# Homo sapiens Pre-rRNA-processing protein TSR1 homolog (TSR1) (entries 1 to 272 of 816)

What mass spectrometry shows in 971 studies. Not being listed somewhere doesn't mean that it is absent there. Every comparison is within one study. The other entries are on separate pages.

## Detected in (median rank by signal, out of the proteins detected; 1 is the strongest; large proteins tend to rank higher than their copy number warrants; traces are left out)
1BR3-hTERT cells | no. 490 of 7400 (1 study)
GP2d cells | no. 510 of 6200 (1 study)
JJN-3 cells | no. 630 of 8400 (1 study)
1321N1 cells | no. 720 of 11000 (1 study)
NCI-H929 cells | no. 660 of 8500 (1 study)
A549 cells (Homo sapiens with Simian adenovirus Y25 with Severe acute respiratory syndrome coronavirus 2) | no. 580 of 6400 (1 study)
stem cell-derived cerebral organoids | no. 570 of 5600 (1 study)
giant cell tumor of bone cells | no. 680 of 7000 (1 study)
osteosarcoma cells | no. 720 of 7100 (1 study)
hESC-derived organoids | no. 740 of 7200 (1 study)
MEL202 R625G-DEG cells | no. 780 of 7900 (1 study)
KM12L4a cells | no. 670 of 5600 (1 study)
renal proximal tubular epithelial cells (Homo sapiens with BK polyomavirus) | no. 780 of 7500 (1 study)
renal proximal tubular epithelial cells | no. 800 of 7500 (1 study)
HFFF-TERT fibroblasts (Homo sapiens with human cytomegalovirus) | no. 700 of 5800 (1 study)
iPSC-derived midbrain progenitor cells | no. 770 of 6700 (1 study)
TEX cells | no. 770 of 6800 (1 study)
SNU-C5 cells (Homo sapiens with Escherichia coli) | no. 940 of 9100 (1 study)
ovarian clear cell carcinoma cells | no. 780 of 6100 (1 study)
OV81.2 cells | no. 850 of 7200 (1 study)
CHME3 cells | no. 620 of 3800 (1 study)
HEK293A cells | no. 680 of 4400 (1 study)
GSC456 glioblastoma stem cells | no. 870 of 7000 (1 study)
A549 cells (Homo sapiens with Human adenovirus C serotype 5) | no. 780 of 5600 (1 study)
MDA-MB-231-LM2 cells | no. 790 of 5600 (1 study)
SNU-C5 cells | no. 960 of 8000 (1 study)
KM12 cells | no. 800 of 5500 (2 studies, 730 to 860)
T-ALL cells | no. 930 of 7500 (1 study)
TIG-3 cells | no. 900 of 6700 (1 study)
WM-266-4 cells | no. 550 of 2500 (1 study)
RKO cells | no. 810 of 5200 (9 studies, middle half 580 to 890)
bone marrow mesenchymal stem cells | no. 960 of 7100 (1 study)
urothelial cells | no. 1000 of 7500 (1 study)
Ewing sarcoma xenograft tumors (Homo sapiens with Mus musculus) | no. 860 of 5600 (1 study)
urothelial cells (Homo sapiens with BK polyomavirus) | no. 1000 of 7500 (1 study)
KMS-34 cells | no. 800 of 4700 (1 study)
SW620 cells | no. 970 of 6500 (5 studies, 860 to 1400)
HMC3 cells | no. 1100 of 8100 (2 studies, 730 to 1400)
Flp-In T-REx 293 cells | no. 1100 of 8300 (1 study)
low-grade serous ovarian cancer cells | no. 700 of 3400 (1 study)
MDA-MB-435 cells | no. 540 of 2000 (1 study)
HCT-15 cells | no. 890 of 5400 (1 study)
RC-K8 cells | no. 1100 of 7800 (1 study)
MFM223 and MDA-MB-231 cells | no. 1000 of 6900 (1 study)
HEK293 Flp-In cells | no. 1100 of 8400 (1 study)
Flp-In 293 cells | no. 1100 of 7700 (1 study)
OECM-1 cells | no. 1000 of 6700 (1 study)
KBM-7 cells | no. 1100 of 7500 (1 study)
KYSE-270 cells | no. 1100 of 8300 (1 study)
embryoid bodies | no. 1100 of 7200 (1 study)
HUVEC-CS cells | no. 980 of 5900 (1 study)
Huh1 cells | no. 980 of 5900 (2 studies, 950 to 1000)
RD cells (Homo sapiens with Enterovirus A71) | no. 660 of 2600 (1 study)
LUHMES cells | no. 900 of 4700 (2 studies, 740 to 1000)
cervical squamous cell carcinoma cells | no. 1000 of 6300 (1 study)
HCCLM3 cells | no. 1000 of 5800 (1 study)
KM12SM cells | no. 1100 of 6700 (1 study)
OCI-Ly1 cells | no. 1200 of 7900 (1 study)
T2 cells | no. 920 of 4700 (1 study)
LS180 cells | no. 1400 of 11000 (1 study)
A375 cells | no. 1000 of 5800 (15 studies, middle half 830 to 1300)
trophectoderm-like cells | no. 1300 of 8600 (1 study)
SW480 cells | no. 1100 of 6700 (8 studies, middle half 840 to 1400)
OPM-2 cells | no. 1200 of 8100 (1 study)
A375R cells | no. 1000 of 5600 (1 study)
cancer cell lines | no. 1100 of 6900 (2 studies, 770 to 1500)
NALM-6 cells | no. 1200 of 8100 (1 study)
OVCAR-8 cells | no. 1100 of 6300 (2 studies, 920 to 1300)
induced pluripotent stem cells | no. 1200 of 7000 (20 studies, middle half 980 to 1300)
D283 Med cells | no. 1400 of 9600 (1 study)
chorionic villi | no. 540 of 1500 (1 study)
Huh7 cells (Homo sapiens with MERS coronavirus) | no. 1200 of 6900 (1 study)
LP-1 cells | no. 1300 of 8100 (1 study)
A549-ACE2 cells | no. 1100 of 5700 (3 studies, 1000 to 2000)
U1 cells (Homo sapiens with Human immunodeficiency virus 1) | no. 1100 of 6400 (1 study)
SU.86.86 cells | no. 1300 of 7900 (1 study)
T-REx-293 cells | no. 1200 of 7100 (2 studies, 740 to 1700)
naive pluripotent stem cells | no. 940 of 4300 (1 study)
QBI-293 cells | no. 1200 of 7000 (1 study)
SEM cells | no. 1300 of 8100 (1 study)
colon cancer cells | no. 1100 of 6100 (1 study)
293T cells (Homo sapiens with Severe acute respiratory syndrome coronavirus 2) | no. 1300 of 7600 (1 study)
A549-ACE2 cells (Homo sapiens with Severe acute respiratory syndrome coronavirus 2) | no. 1100 of 5700 (3 studies, 1100 to 2100)
Caco-2 cells (Homo sapiens with Severe acute respiratory syndrome coronavirus 2) | no. 1100 of 5100 (4 studies, 840 to 1200)
NCI-H1568 cells | no. 1300 of 7200 (1 study)
A673 cells | no. 1200 of 5900 (2 studies, 1100 to 1200)
SK-MEL-2 cells | no. 1200 of 6600 (1 study)
A549 cells (Homo sapiens with Influenza A virus) | no. 1300 of 7100 (4 studies, 1200 to 2100)
B-ALL cells | no. 650 of 1800 (1 study)
A-498 cells | no. 1100 of 5300 (2 studies, 900 to 1300)
HaCaT cells (Homo sapiens with Human alphaherpesvirus 1) | no. 1200 of 5800 (1 study)
SCaBER cells | no. 1100 of 5400 (1 study)
RPMI-8226 cells | no. 1100 of 4900 (3 studies, 810 to 1600)
HEK293T cells | no. 1100 of 5300 (46 studies, middle half 940 to 1500)
HEK293 cells | no. 1200 of 5900 (49 studies, middle half 1000 to 1500)
SW480 and SW620 cells | no. 940 of 3700 (1 study)
HAP1 cells | no. 1300 of 7000 (12 studies, middle half 1200 to 1400)
embryonic stem cells | no. 1300 of 7100 (6 studies, 500 to 4200)
MM.1S cells | no. 1200 of 5600 (8 studies, middle half 1100 to 1600)
293T cells | no. 1200 of 5400 (2 studies, 1000 to 1300)
DAOY cells | no. 1200 of 5900 (2 studies, 1100 to 1300)
KM12C cells | no. 1300 of 6800 (1 study)
triple-negative breast cancer cells | no. 770 of 2300 (1 study)
NCI-H23 cells | no. 1200 of 5400 (2 studies, 1000 to 1400)
SH-SY5Y cells | no. 1400 of 7300 (14 studies, middle half 1300 to 1800)
K562 cells | no. 1300 of 5900 (23 studies, middle half 1000 to 1500)
Caco-2 cells | no. 1200 of 5200 (5 studies, 980 to 3200)
HCT116 cells | no. 1200 of 5100 (34 studies, middle half 960 to 1400)
HL-60 cells | no. 1200 of 5400 (5 studies, 770 to 2000)
SCC13 cells | no. 1100 of 4400 (1 study)
DU145 cells | no. 1300 of 6200 (2 studies, 960 to 1700)
SNU-423 cells | no. 1400 of 6600 (1 study)
HaCaT cells | no. 1300 of 5800 (5 studies, 1200 to 2100)
SK-MEL-28 cells | no. 1400 of 7000 (2 studies, 1400 to 1500)
H460 cells | no. 1200 of 4800 (2 studies, 950 to 1400)
patient-derived tumoroids | no. 1400 of 6600 (1 study)
mesangial cells | no. 1400 of 6800 (1 study)
SQ20B cells | no. 960 of 3200 (1 study)
H9 embryonic stem cells | no. 1100 of 4600 (1 study)
HMy2.C1R cells | no. 1500 of 7700 (1 study)
PSN1 cells | no. 1600 of 8900 (1 study)
H1299 cells | no. 1500 of 7300 (3 studies, 1200 to 1900)
mammary epithelial and breast cancer cell lines | no. 1100 of 4300 (1 study)
Jurkat cells | no. 1300 of 5900 (18 studies, middle half 1100 to 1400)
MNT-1 cells | no. 1300 of 5800 (2 studies, 700 to 1900)
JSQ-3 cells | no. 990 of 3300 (1 study)
C-28/I2 cells | no. 1100 of 3800 (1 study)
BLM cells | no. 1500 of 7700 (1 study)
iPSC-derived neuronal cells | no. 1500 of 7600 (1 study)
HK-2 cells (Homo sapiens with Severe acute respiratory syndrome coronavirus 2) | no. 1200 of 4300 (1 study)
ES-2 cells | no. 1200 of 4800 (1 study)
foreskin fibroblasts | no. 1300 of 4900 (2 studies, 970 to 1500)
LNCaP AI cells | no. 1500 of 6700 (1 study)
HSC-6 cells | no. 1000 of 3200 (1 study)
A549 cells | no. 1400 of 6400 (25 studies, middle half 1100 to 1900)
MelJuSo cells | no. 1300 of 5000 (2 studies, 930 to 1700)
HFFF-TERT fibroblasts (Homo sapiens with Human betaherpesvirus 5) | no. 1500 of 7000 (2 studies, 1000 to 2000)
SCC-25 cells | no. 1000 of 3300 (1 study)
LM2 cells | no. 1600 of 7400 (1 study)
pancreatic cancer cells | no. 1400 of 6300 (3 studies, 1200 to 1500)
AC16 cells (Homo sapiens with Severe acute respiratory syndrome coronavirus 2) | no. 1200 of 4400 (1 study)
A1847 cells | no. 1200 of 4400 (1 study)
osteoblasts | no. 1600 of 7100 (1 study)
Hep3B2.1-7 cells | no. 1500 of 6600 (1 study)
fibroblasts (Homo sapiens with human cytomegalovirus) | no. 1500 of 6600 (1 study)
BJ-5ta cells | no. 1500 of 6400 (1 study)
U937 cells | no. 1400 of 5400 (6 studies, 850 to 1400)
lymphoblastoid cells | no. 1100 of 3600 (2 studies, 760 to 1500)
bladder cancer cell lines | no. 1300 of 4900 (1 study)
MRC-5 cells | no. 1300 of 4700 (2 studies, 880 to 1700)
MIA PaCa-2 cells | no. 1500 of 6100 (9 studies, middle half 1100 to 1600)
Huh7 cells | no. 1600 of 7400 (9 studies, middle half 1500 to 1800)
A2780 cells | no. 1600 of 7300 (3 studies, 1500 to 2500)
A549 cells (Homo sapiens with Influenza B virus) | no. 1400 of 5300 (1 study)
VL-17A cells | no. 1500 of 6100 (1 study)
SK-MEL-147 cells | no. 1700 of 8000 (1 study)
glioma stem cells | no. 1600 of 7000 (3 studies, 1400 to 3900)
H1792 cells | no. 1000 of 2900 (1 study)
SiHa cells (Homo sapiens with Human papillomavirus type 16) | no. 1200 of 3900 (1 study)
EBC-1 cells | no. 1600 of 7100 (1 study)
mesenchymal stem cells | no. 1600 of 6900 (2 studies, 1200 to 1900)
fibroblasts (Homo sapiens with Murine respirovirus) | no. 1600 of 7300 (1 study)
HT-29 cells | no. 1600 of 7100 (6 studies, 850 to 3100)
Expi293F cells | no. 1100 of 3400 (1 study)
cultured breast cell line | no. 1600 of 6900 (1 study)
CHLA-266 cells | no. 1000 of 2700 (1 study)
CHP-212 cells | no. 840 of 1900 (1 study)
2102Ep cells | no. 1100 of 3200 (1 study)
SD-1 cells | no. 1500 of 5700 (1 study)
SK-N-SH cells (Homo sapiens with Severe acute respiratory syndrome coronavirus 2) | no. 1300 of 4600 (1 study)
HT-1080 cells | no. 1400 of 5000 (5 studies, 1200 to 2400)
JeKo-1 cells | no. 1400 of 5500 (1 study)
NT2-D1 cells | no. 1400 of 4800 (1 study)
MOLT-4 cells | no. 1500 of 5600 (2 studies, 1200 to 1700)
prostate cancer cells | no. 1800 of 8400 (2 studies, 1600 to 2000)
ACH-3P cells | no. 1000 of 2600 (1 study)
MRC-5 cells (Homo sapiens with Simian adenovirus Y25 with Severe acute respiratory syndrome coronavirus 2) | no. 1500 of 5900 (1 study)
HPNE cells | no. 1400 of 4900 (1 study)
SUP-T1 cells | no. 1100 of 3100 (1 study)
tumor pericytes | no. 1500 of 5600 (1 study)
EGI-1 cells | no. 1500 of 5800 (1 study)
NCI-H1975 cells | no. 1500 of 5500 (2 studies)
EOL-1 cells | no. 1500 of 5900 (1 study)
UT-7 cells | no. 1500 of 5900 (1 study)
OVCAR-3 cells | no. 1900 of 8700 (2 studies, 1800 to 1900)
MV4-11 cells | no. 1600 of 6300 (6 studies, 1300 to 1900)
iPSC-derived cardiac cells | no. 1700 of 6800 (1 study)
prostate tumor orthograft (Homo sapiens with Mus musculus) | no. 1100 of 3000 (1 study)
cultured cancer cells | no. 1800 of 8300 (1 study)
A549 cells (Homo sapiens with Severe acute respiratory syndrome coronavirus 2) | no. 1300 of 4100 (4 studies, 1100 to 1900)
H441 cells | no. 1800 of 7700 (2 studies, 1200 to 2400)
AC16 cells | no. 1600 of 6500 (2 studies, 1100 to 2200)
RD cells | no. 1800 of 7700 (2 studies, 1700 to 1800)
A431/CCKBR cells | no. 1200 of 3500 (1 study)
neural progenitor cells | no. 1700 of 6500 (4 studies, 640 to 2300)
SCC61 cells | no. 1200 of 3300 (1 study)
NB1 cells | no. 1900 of 8300 (2 studies, 1300 to 2400)
MDA-MB-231 cells | no. 1400 of 4700 (34 studies, middle half 1100 to 1900)
BT-549 cells | no. 1600 of 5900 (4 studies, 1000 to 2000)
iPSC-derived cardiomyocyte differentiation culture | no. 1400 of 4400 (1 study)
AsPC-1 cells | no. 1500 of 5300 (2 studies, 1400 to 1600)
VCaP cells | no. 1600 of 6300 (2 studies, 1600 to 1700)
LNCaP cells | no. 1600 of 6300 (5 studies, 1100 to 2500)
A431 cells | no. 1900 of 8000 (2 studies, 1400 to 2300)
Ramos cells | no. 1600 of 5500 (4 studies, 810 to 2100)
NCH82 cells | no. 1100 of 2600 (1 study)
LPS141 cells | no. 1700 of 6600 (1 study)
OCI-AML5 cells | no. 1600 of 5900 (1 study)
Panc-1 cells | no. 1700 of 6600 (5 studies, 1600 to 2200)
DLD-1 cells | no. 1300 of 3800 (9 studies, middle half 1100 to 1400)
WPMY-1 cells | no. 1200 of 3100 (1 study)
UM-UC-3 cells | no. 1400 of 4100 (2 studies, 1000 to 1700)
SIG-M5 cells | no. 1600 of 5800 (1 study)
LS1034 cells | no. 1900 of 7900 (1 study)
OCI-AML2 cells | no. 1500 of 5200 (2 studies, 1400 to 1700)
U-87 MG cells | no. 1800 of 7400 (3 studies, 1600 to 1900)
glioblastoma stem cells | no. 1200 of 3400 (1 study)
urinary bladder | no. 840 of 1600 (1 study)
HD-MB03 cells | no. 1400 of 4300 (2 studies, 740 to 2100)
cardiac organoids | no. 1700 of 6600 (1 study)
UMRC-2 cells | no. 1000 of 2400 (1 study)
Calu-3 cells | no. 1800 of 7400 (2 studies, 1700 to 2000)
P12-ICHIKAWA cells | no. 1200 of 3300 (1 study)
H292 cells | no. 880 of 1700 (1 study)
AML cells | no. 1600 of 5800 (4 studies, 1300 to 2900)
neural stem cells | no. 2000 of 8400 (2 studies, 1900 to 2100)
JHOC-5 cells | no. 1800 of 6900 (2 studies, 1400 to 2200)
MCF-7 cells | no. 1700 of 6100 (22 studies, middle half 1500 to 2000)
PC-3 and PC-3M cells | no. 1100 of 2600 (1 study)
MEG-01 cells | no. 1800 of 7300 (2 studies, 1400 to 2300)
SUM159PT cells | no. 1600 of 5600 (5 studies, 1100 to 2100)
Patu-T cells | no. 1100 of 2800 (1 study)
THP-1 macrophages (Homo sapiens with Vaccinia virus) | no. 1800 of 7200 (1 study)
NCI-H660 cells | no. 2100 of 9500 (1 study)
RS4;11 cells | no. 1700 of 5800 (1 study)
RCC4 cells | no. 1700 of 6300 (1 study)
ACHN cells | no. 1300 of 3400 (1 study)
colorectal cancer organoids | no. 1700 of 6300 (2 studies, 1600 to 1900)
gastric cancer cell lines | no. 1900 of 7500 (1 study)
UPMM2 cells | no. 1200 of 3000 (1 study)
imBMEP-A cells | no. 1300 of 3500 (1 study)
HepAD38 cells | no. 1500 of 4400 (1 study)
iPS cells | no. 1300 of 3400 (5 studies, 1000 to 1800)
Huh7 cells (Homo sapiens with SARS coronavirus) | no. 1800 of 6500 (1 study)
GAMG cells | no. 1900 of 7000 (2 studies, 1600 to 2100)
ARPE-19 cells | no. 2000 of 8300 (1 study)
HFFF-TERT fibroblasts (Homo sapiens with Vaccinia virus) | no. 1900 of 6900 (2 studies, 1700 to 2000)
H4 cells | no. 1600 of 5100 (1 study)
lymphoma cell lines | no. 2100 of 9100 (1 study)
iPSC-derived cardiomyocytes | no. 1800 of 6200 (3 studies, 1000 to 2200)
HFFF-TERT fibroblasts | no. 1900 of 6900 (2 studies, 1800 to 1900)
CD8+ T cells | no. 1200 of 2900 (1 study)
Panc 10.05 cells | no. 1700 of 5500 (1 study)
SK-MEL-239 cells | no. 1500 of 4700 (1 study)
ChiPS4 cells | no. 1400 of 3900 (1 study)
MD55A3 cells | no. 2000 of 7700 (1 study)
MDA-MB-468 cells | no. 1700 of 5600 (5 studies, 1100 to 1900)
cholangiocytes | no. 2000 of 7500 (1 study)
U251 cells | no. 1900 of 6600 (2 studies, 1600 to 2100)
HepG2 cells | no. 1800 of 6200 (19 studies, middle half 1600 to 2200)
T24 cells | no. 1700 of 5700 (3 studies, 1200 to 2400)
BE(2)-C cells | no. 1700 of 5400 (2 studies, 1200 to 2200)
CD34+ hematopoietic stem/progenitor cells | no. 1900 of 7000 (1 study)
H4 neuroglioma cells | no. 1400 of 3500 (1 study)
IGROV1 cells | no. 1700 of 5200 (1 study)
RERF-LC-KJ cells | no. 1300 of 3300 (1 study)
Huh7 cells (Homo sapiens with Severe acute respiratory syndrome coronavirus 2) | no. 1800 of 5900 (2 studies, 1600 to 1900)
22Rv1 cells | no. 1700 of 5100 (8 studies, middle half 1300 to 2100)
WaGa cells (Homo sapiens with Merkel cell polyomavirus) | no. 1500 of 4200 (1 study)
fibroblasts (Homo sapiens with Human betaherpesvirus 5) | no. 1900 of 6900 (1 study)
SET-2 cells | no. 1800 of 5900 (1 study)
HEL92.1.7 cells | no. 1800 of 5800 (1 study)